== Pdpk1 (3-phosphoinositide-dependent protein kinase 1), Mus musculus ==

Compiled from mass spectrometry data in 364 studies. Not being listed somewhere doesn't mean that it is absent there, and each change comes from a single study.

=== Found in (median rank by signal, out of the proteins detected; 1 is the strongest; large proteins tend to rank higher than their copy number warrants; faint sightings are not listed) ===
MII oocytes: no. 630 of 5200 (3 studies, 580 to 670)
late 1-cell embryo: no. 640 of 5200 (2 studies, 620 to 660)
late 2-cell embryo: no. 650 of 5200 (2 studies, 640 to 660)
4-cell embryo: no. 770 of 3600 (2 studies, 630 to 900)
nucleus accumbens: no. 1100 of 5400 (1 study)
8-cell embryo: no. 950 of 3900 (2 studies, 780 to 1100)
full-grown oocytes: no. 930 of 3200 (2 studies, 850 to 1000)
germinal vesicle oocytes: no. 1100 of 3800 (2 studies, 990 to 1300)
thalamus: no. 1800 of 8800 (1 study)
mini-oocytes: no. 1500 of 6000 (1 study)
dentate gyrus: no. 1400 of 4700 (1 study)
2-cell embryo: no. 850 of 1800 (2 studies, 750 to 940)
hypothalamus: no. 1600 of 6200 (6 studies, 1300 to 2600)
oocytes and preimplantation embryos: no. 1000 of 2600 (1 study)
ventral tegmental area: no. 1200 of 3200 (1 study)
oocytes: no. 950 of 2000 (7 studies, 370 to 2100)
cortex: no. 1500 of 5400 (2 studies, 1500 to 1600)
MIN6 cells: no. 2000 of 8300 (1 study)
Th2 cells: no. 1800 of 7200 (2 studies, 1800 to 1900)
morula: no. 1400 of 4300 (2 studies, 1000 to 1800)
ML-1 cells: no. 1800 of 7000 (1 study)
1-cell embryo: no. 1000 of 2000 (2 studies)
prefrontal cortex: no. 1700 of 5600 (4 studies, 820 to 2100)
cultured hippocampal neurons: no. 1500 of 4400 (1 study)
peripheral nerve: no. 1300 of 2900 (1 study)
glomeruli: no. 2300 of 9700 (1 study)
striatum: no. 1800 of 5700 (7 studies, 1500 to 3400)
sperm: no. 1500 of 4200 (3 studies, 1200 to 2400)
spermatocytes: no. 2000 of 7000 (1 study)
bone marrow inflammatory monocytes: no. 2000 of 6700 (1 study)
metaphase II oocytes: no. 1000 of 1600 (1 study)
reticulocytes: no. 1300 of 2500 (1 study)
cerebral cortex: no. 1800 of 5000 (13 studies, middle half 1700 to 2300)
podocytes: no. 2200 of 7400 (1 study)
hippocampus: no. 1800 of 4700 (34 studies, middle half 1400 to 2300)
Th17 cells: no. 2100 of 6000 (1 study)
BMA3.1A7 cells: no. 2100 of 5500 (1 study)
brain: no. 2100 of 5400 (37 studies, middle half 1800 to 2600)
midbrain: no. 2100 of 5100 (1 study)
spinal cord: no. 2100 of 5300 (2 studies, 1800 to 2500)
bone marrow neutrophils: no. 1900 of 4200 (1 study)
corpus callosum: no. 2200 of 5100 (2 studies, 2000 to 2400)
T cells: no. 2500 of 6800 (2 studies, 1900 to 3000)
CD4+ T cells: no. 2600 of 7100 (7 studies, 2000 to 3200)
blastocyst: no. 2200 of 5100 (2 studies, 1700 to 2700)
lymph node T cells: no. 2600 of 7000 (1 study)
forebrain excitatory neurons: no. 2100 of 4700 (1 study)
γδT17 cells: no. 2400 of 6100 (1 study)
cerebellum: no. 2500 of 6300 (6 studies, 2000 to 4100)
lung fibroblasts: no. 2600 of 7100 (1 study)
pericytes: no. 2200 of 5000 (1 study)
brain endothelial cells: no. 2700 of 7200 (1 study)
CGR8 cells: no. 2500 of 6000 (1 study)
activated splenocytes: no. 2300 of 5000 (1 study)
lung neutrophils: no. 2100 of 4200 (1 study)
epididymal white adipose tissue: no. 2600 of 6700 (2 studies, 2000 to 3200)
thymus: no. 2900 of 7800 (3 studies, 1800 to 3700)
hepatoma cells: no. 3000 of 8600 (1 study)
quadriceps muscle: no. 2300 of 4700 (2 studies, 1800 to 2700)
fibroblasts: no. 3000 of 7900 (1 study)
pluripotent stem cells: no. 2800 of 7000 (1 study)
retina: no. 2600 of 6100 (5 studies, 2000 to 4300)
Hepa 1-6 cells: no. 2700 of 6100 (2 studies, 1400 to 4000)
cytotoxic T cells: no. 2800 of 6600 (5 studies, 2100 to 3400)
pelvis: no. 2700 of 6100 (1 study)
nucleus pulposus: no. 2200 of 4300 (1 study)
femur: no. 2800 of 6200 (1 study)
sciatic nerve: no. 2900 of 6700 (4 studies, 500 to 3700)
B16-F10 cells: no. 3000 of 7400 (1 study)
muscle stem cells: no. 2900 of 6900 (1 study)
B16 cells: no. 2600 of 5600 (1 study)
CD8+ T cells: no. 2900 of 6800 (10 studies, middle half 2400 to 3100)
spinal cord neural stem cells: no. 2600 of 5400 (1 study)
left ventricle: no. 2500 of 5000 (2 studies, 2200 to 2900)
frontal cortex: no. 2700 of 5400 (2 studies, 1900 to 3400)
Ba/F3 cells: no. 2500 of 4900 (1 study)
blood myeloid cells: no. 2800 of 6000 (1 study)
B cells: no. 3000 of 6800 (2 studies, 2600 to 3400)
hippocampal CA pyramidal cell layer: no. 2200 of 3800 (1 study)
activated CD4+ T cells: no. 2500 of 4800 (1 study)
neural retina: no. 2900 of 6200 (2 studies, 2500 to 3200)
primary neurons: no. 3500 of 9200 (1 study)
hippocampal neurons: no. 3100 of 7300 (2 studies, 2700 to 3600)
testis: no. 3100 of 7200 (5 studies, 1200 to 6100)
spinal cord macrophages: no. 3400 of 8400 (1 study)
inhibitory forebrain neurons: no. 2300 of 3800 (1 study)
bone marrow: no. 3200 of 7600 (2 studies, 2900 to 3600)
dentate gyrus granule cell layer: no. 2300 of 3700 (1 study)
small cell lung cancer cells: no. 2800 of 5700 (1 study)
activated B cells: no. 3300 of 7800 (2 studies, 3200 to 3500)
E0771 cells: no. 3000 of 6000 (1 study)
forearm bone: no. 3100 of 6400 (1 study)
LM3 cells: no. 2900 of 5800 (1 study)
round spermatids: no. 3000 of 6100 (2 studies, 3000 to 3100)
RAW264.7 cells: no. 3100 of 6200 (1 study)
immortalized bone marrow-derived macrophages: no. 3000 of 5700 (2 studies, 2600 to 3400)
NIH-3T3 cells: no. 3200 of 6800 (2 studies, 2600 to 3900)
leukemia stem cells: no. 3100 of 6100 (2 studies, 2500 to 3600)
skin fibroblasts: no. 2900 of 5400 (1 study)
olfactory bulb: no. 2800 of 5200 (2 studies, 2000 to 3700)
forebrain: no. 3400 of 7600 (1 study)
muscle: no. 2400 of 3500 (1 study)
natural killer cells: no. 2700 of 4600 (1 study)
cortical neurons (Mus musculus with West Nile virus): no. 2800 of 4800 (1 study)
cortical neurons: no. 3100 of 5800 (6 studies, 2100 to 3700)
lung adenocarcinoma cells: no. 3000 of 5500 (1 study)
T-cell blasts: no. 2600 of 4100 (1 study)
bone marrow-derived macrophages: no. 3200 of 6300 (6 studies, 2000 to 4300)
J774A.1 cells: no. 3200 of 5900 (1 study)
pancreatic islets: no. 3500 of 7200 (4 studies, 3300 to 3800)
embryonic fibroblasts: no. 3300 of 6500 (18 studies, middle half 2900 to 3700)
glomerulus: no. 3300 of 6300 (3 studies, 3100 to 5400)
AML cells: no. 3100 of 5600 (1 study)
kidney glomerulus: no. 3900 of 8800 (1 study)
calvarial osteoblasts: no. 2900 of 4800 (1 study)
embryonic stem cells: no. 3100 of 5600 (17 studies, middle half 2700 to 3400)
NSC-34 cells: no. 3300 of 6300 (1 study)
naive CD8+ T cells: no. 2900 of 4700 (2 studies, 2500 to 3300)
iKras PDAC cells: no. 3100 of 5100 (1 study)
mast cells: no. 3500 of 6600 (1 study)
paw skin: no. 3600 of 6900 (2 studies, 3100 to 4000)
heart left ventricle: no. 3100 of 5100 (1 study)
MutuDC cells: no. 3500 of 6400 (1 study)
heart: no. 3200 of 5400 (6 studies, 1900 to 4600)
spermatogonia: no. 3700 of 7300 (1 study)
dorsal root ganglion: no. 3900 of 7900 (3 studies, 1800 to 4000)
BV-2 cells: no. 3700 of 7100 (2 studies, 3500 to 3800)
colon epithelial cells: no. 3700 of 7300 (2 studies, 3400 to 4000)
spleen B cells: no. 3400 of 5900 (2 studies)
stomach: no. 3900 of 7700 (3 studies, 2200 to 5200)
spleen: no. 3900 of 7800 (8 studies, middle half 3400 to 4400)
MH22a cells: no. 3600 of 6300 (1 study)
skeletal muscle: no. 3700 of 6500 (3 studies, 1700 to 3800)
diaphragm: no. 3600 of 6100 (1 study)
pancreatic epithelial cells: no. 3400 of 5400 (1 study)
liver: no. 3900 of 7000 (17 studies, middle half 3500 to 4600)
C2C12 cells: no. 3900 of 7200 (1 study)
naive CD4+ T cells: no. 3100 of 4500 (1 study)
colon: no. 4300 of 8800 (3 studies, 4300 to 4500)
LLC cells: no. 3400 of 5500 (1 study)
tenocytes: no. 3700 of 6200 (1 study)
pancreatic cancer organoids: no. 3300 of 5100 (1 study)
large intestine: no. 4000 of 7300 (1 study)
adipose tissue: no. 3800 of 6500 (1 study)
primary myoblasts: no. 3600 of 6000 (1 study)
gonadal adipose tissue: no. 3800 of 6400 (1 study)
cultured microglia: no. 4000 of 7000 (1 study)
bEnd.3 cells: no. 3500 of 5600 (1 study)
MEF cells: no. 3400 of 5100 (1 study)
visceral adipose tissue: no. 4500 of 8700 (1 study)
subcutaneous adipose tissue: no. 4500 of 8700 (1 study)
kidney tubules: no. 3900 of 6600 (1 study)
embryo head: no. 4200 of 7400 (1 study)
thoracic aorta: no. 4300 of 7900 (1 study)
blood progenitor cells: no. 4400 of 8300 (1 study)
gastruloids: no. 3500 of 5000 (1 study)
subcutaneous white adipose tissue: no. 4100 of 7100 (2 studies)
cortical astrocytes: no. 4000 of 6500 (1 study)
kidney: no. 4300 of 7700 (6 studies, 3700 to 5700)
spinal cord stem cell cultures: no. 4400 of 7700 (1 study)
preosteoclasts: no. 3700 of 5600 (1 study)
N9 microglia: no. 4000 of 6300 (1 study)
anterior presomitic mesoderm: no. 4300 of 7500 (1 study)
somites: no. 4300 of 7500 (1 study)
gonadal white adipocytes: no. 4400 of 7600 (1 study)
brown adipose tissue: no. 3900 of 6100 (3 studies, 2700 to 4600)
microglia: no. 4300 of 7200 (4 studies, 3200 to 6300)
pancreatic cancer cells: no. 4300 of 7100 (1 study)
IMG microglial cells: no. 4500 of 7700 (2 studies, 4200 to 4800)
small intestine: no. 4000 of 6000 (2 studies, 3300 to 4700)
lung: no. 4300 of 7000 (9 studies, middle half 3600 to 4500)
pancreas: no. 4600 of 7400 (2 studies, 4400 to 4700)
posterior presomitic mesoderm: no. 4600 of 7400 (1 study)

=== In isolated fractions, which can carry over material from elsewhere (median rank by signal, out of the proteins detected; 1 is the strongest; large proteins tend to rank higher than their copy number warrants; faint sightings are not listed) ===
cerebral cortex, synaptoneurosomes: no. 1200 of 8600 (1 study)
hippocampus, cytosol: no. 1800 of 7800 (1 study)
lung, nuclear extract: no. 1800 of 7400 (1 study)
hippocampus, synaptosomes: no. 1900 of 8100 (1 study)
cerebral cortex, cytosol: no. 1900 of 8200 (1 study)
cerebral cortex, synaptosomes: no. 1900 of 8100 (1 study)
striatum, synaptosomes: no. 2000 of 7800 (1 study)
brain microvessels, microvascular fragments: no. 2500 of 9100 (1 study)

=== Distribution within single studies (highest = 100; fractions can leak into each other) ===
brain 100, liver 48, kidney 43
MII oocytes 100, 4-cell embryo 93, late 2-cell embryo 92, late 1-cell embryo 91, down to blastocyst 34
BV-2 cells 100, cultured microglia 84, microglia 47
brain 100, kidney 49, liver 46
brain 100, bone marrow 55, spleen 53, small intestine 41, down to heart 22
sciatic nerve 100, dorsal spinal cord 79, paw skin 64, dorsal root ganglion 49
fractions of neural stem cells: cytosol 100, whole 88, nucleus 43
fractions of 4T1 cells: large extracellular vesicles 100, small extracellular vesicles 92, blebbisomes 67, 2800 g pellet 47, down to motile vesicles 41

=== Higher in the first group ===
primary B cells from mouse lymph nodes | activated vs naive | 1.8x (n=3)
CD19+ B cells sorted from lymph nodes of adult C57BL/6 mice | LPS and IL-4 (24 h) vs naive | 1.5x (n=3)
B cells purified from lymph nodes of adult C57BL/6 mice | anti-IgM (40 h) vs naive | 1.5x (n=3)
neutrophils differentiated from mouse Hoxb8 cells for 4 days vs mouse Hoxb8 cell-derived progenitors, before differentiation | day 4 neutrophils vs day 0 progenitors, control cells | 1.9x (n=3)
immortalized mouse macrophages with CRISPR MARCKS knockout | LPS (24 h) vs untreated, in MARCKS knockout cells | 3.7x (n=3)
mouse macrophages in culture | Neisseria OMVs (50 µg/mL, 24 h) vs PBS | 1.7x (n=3)
oocytes isolated from mouse ovaries | postnatal day 5 vs day 2 | 1.6x (n=6)
oocytes isolated from mouse ovaries | postnatal day 15 vs day 10 | 1.6x (n=6)

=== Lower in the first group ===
blastocysts from C57BL/6J female x PWK/PhJ male mice, cultured in vitro from 8-cell embryos vs full-grown oocytes of C57BL/6J female mice | blastocyst vs full-grown oocyte | 9.9x (n=2)
EpCAM+ colonic epithelial cells sorted from distal colon of C57BL/6 mice | wild-type C. rodentium-attached cells (6 dpi) vs uninfected | 1.4x (n=3)
EpCAM+ colonic epithelial cells sorted from distal colon of C57BL/6 mice | CRM12 C. rodentium-attached cells (6 dpi) vs uninfected | 1.4x (n=3)
mouse embryonic stem cells (E14TG2a) differentiated towards epiblast-like cells | 48 h of epiblast-like cell induction vs untreated | 1.8x (n=4)
mouse embryonic stem cells (E14TG2a) differentiated towards epiblast-like cells | 72 h of epiblast-like cell induction vs untreated | 1.6x (n=4)
mouse E14Tg2a embryonic stem cells | serum/LIF steady state vs 2iL ground state | 2.3x (n=3)
mouse E14Tg2a embryonic stem cells | epiblast-like stem cells (72 h) vs 2iL ground state | 3.2x (n=3)
mouse E14Tg2a embryonic stem cells | 2iL to serum/LIF for 1 day vs 2iL | 2.3x (n=3)
mouse E14Tg2a embryonic stem cells | 2iL to serum/LIF for 3 days vs 2iL | 2.7x (n=3)
mouse E14Tg2a embryonic stem cells | 2iL to serum/LIF for 7 days vs 2iL | 1.6x (n=3)
female 1.8 XX mouse embryonic stem cells | XO vs XX wild type | 1.7x (n=6)
mouse embryonic stem cell-derived gastruloids | 72 h vs 0 h | 1.6x (n=3)
mouse embryonic stem cell-derived gastruloids | 96 h vs 0 h | 1.5x (n=3)
heart tissue of mice | heterozygous Chchd10 mutant knock-in vs wild type | 1.7x (n=4)
hearts of mice | Rbm20-R636Q homozygous (DCM) vs wild type, both given PBS | 1.7x (n=4)
immortalized bone-marrow-derived macrophages from mice | Pam3CSK4 priming then transfected lipid IVa vs untreated | 5.9x (n=3)
cultured primary mouse mast cells | IL-4 and IL-33 vs untreated | 1.7x (n=4)
mouse embryonic fibroblast (MEF) cells | osmotic stress (sucrose 450 mosm/L, 24 h) vs control medium, both mock transfected | 3.5x (n=5)
mouse embryonic fibroblast (MEF) cells | osmotic stress (sucrose 450 mosm/L, 24 h) vs control medium, both Bpgm knockdown | 4.5x (n=5)
oocyte-like cells (mini-oocytes) induced in culture from mouse embryonic stem cells vs fully grown oocytes collected from ovaries of mice | 4F mini-oocytes (day 21) vs in vivo fully grown oocytes | 2.2x (n=3)
oocyte-like cells (mini-oocytes) induced in culture from mouse embryonic stem cells vs fully grown oocytes collected from ovaries of mice | 8F mini-oocytes (day 21) vs in vivo fully grown oocytes | 2.5x (n=3)
sorted blood reticulocytes of mice | Maea conditional knockout (Vav1-Cre) vs wild type | 1.6x (n=2)
testes of adult mice | Mov10l1 conditional knockout vs littermate control | 5.5x (n=5)
testes of postnatal day 14 mice | Stra8-Cre Rnu11 (U11 snRNA) knockout vs control | 1.5x (n=3)

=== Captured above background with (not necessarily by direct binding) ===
immunoprecipitates from mouse hippocampus extract | anti-α1 IP vs anti-Gria2/3 control IP | 2.7x (n=4)
streptavidin pull-downs of APEX2-biotinylated proteins from the substantia nigra pars compacta of adult mice with Anxa1-Cre-targeted dopamine neurons | Anxa1-Cre APEX2 pull-down vs Cre-negative control, Lrrk2 G2019S vehicle | quantified only in G2019S vehicle (n=3)

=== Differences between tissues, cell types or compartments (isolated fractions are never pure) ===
extracellular vesicles from mouse 4T1 breast cancer cells | MoVes vs small EVs | 1.9x lower (n=3)
extracellular vesicles from mouse 4T1 breast cancer cells | MoVes vs large EVs | 2.9x lower (n=3)
Mus musculus | isolated brain endothelial cells vs full brain tissue | 8x lower (n=4)
Mus musculus | cerebellum vs frontal cortex | 1.5x lower (n=8)
Mus musculus | dorsal spinal cord vs dorsal root ganglia | 1.6x higher (n=6)
Mus musculus | kidney vs brain | 2.3x lower (n=2)
Mus musculus | kidney vs brain | 2.1x lower (n=2)
Mus musculus nuclear extract | kidney vs liver, ZT4 | 2.7x higher (n=3)
Mus musculus nuclear extract | kidney vs liver, ZT7 | 1.8x higher (n=3)
Mus musculus | liver vs brain | 2.1x lower (n=2)
Mus musculus | liver vs brain | 2.2x lower (n=2)
Mus musculus nuclear extract | lung vs liver, ZT7 | 2.2x higher (n=3)
mouse neural stem cells | nucleus vs whole cell input | 2x lower (n=4)
mouse neural stem cells | nucleus vs cytosol | 2.3x lower (n=4)
Mus musculus | pDC vs cDC1 | 2.2x higher (n=4)
Mus musculus | pDC vs cDC2 | 1.9x higher (n=4)
Mus musculus T-cell blasts | TIS vs parental cell lysate | 2.2x higher (n=3)
Mus musculus | thymus vs spleen | 2.2x higher (n=3)

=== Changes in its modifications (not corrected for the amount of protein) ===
S244 phosphorylation (Q9Z2A0): mouse 3T3-L1 adipocytes differentiated in culture | TNF vs untreated, both insulin-stimulated | 1.6x lower (n=4)
S244 phosphorylation (Q9Z2A0): mouse embryonic stem cells (E14TG2a) differentiated towards epiblast-like cells | 72 h of epiblast-like cell induction vs untreated | 2.9x lower (n=4)
S31 phosphorylation (Q9Z2A0): ULK1/ULK2 double knockout mouse embryonic fibroblasts | human ULK1 re-expression vs vector control, both starved in HBSS | 6.1x higher (n=5)
S38 phosphorylation (Q9Z2A0): mouse embryonic stem cells grown in SILAC medium | cisplatin (5 µM, 4 h) vs untreated | 2.7x lower (n=6)
S38 phosphorylation (Q9Z2A0): Erk1-knockout, Erk2-null mouse embryonic stem cells expressing analogue-sensitive Erk2 Q103A and inducible cRAF-ErT2 | 4OHT induction of cRAF-ErT2 (2 h) vs non-induced, both with DMSO | 1.4x higher (n=3)
S38 phosphorylation (Q9Z2A0): Erk1-knockout, Erk2-null mouse embryonic stem cells expressing analogue-sensitive Erk2 Q103A and inducible cRAF-ErT2 | 1-NM-PP1 vs DMSO pretreatment, both with 4OHT induction | 1.5x lower (n=3)
S43 phosphorylation (Q9Z2A0): mouse 3T3-L1 adipocytes differentiated in culture | insulin (100 nM, 10 min) vs no insulin, in control cells | 14x higher (n=6)
S43 phosphorylation (Q9Z2A0): mouse 3T3-L1 adipocytes differentiated in culture | insulin (100 nM, 10 min) vs no insulin, in TNF-treated cells | 7.6x higher (n=4)
S43 phosphorylation (Q9Z2A0): mouse 3T3-L1 adipocytes differentiated in culture | insulin (100 nM, 10 min) vs no insulin, in MPQ-treated cells | 10x higher (n=4)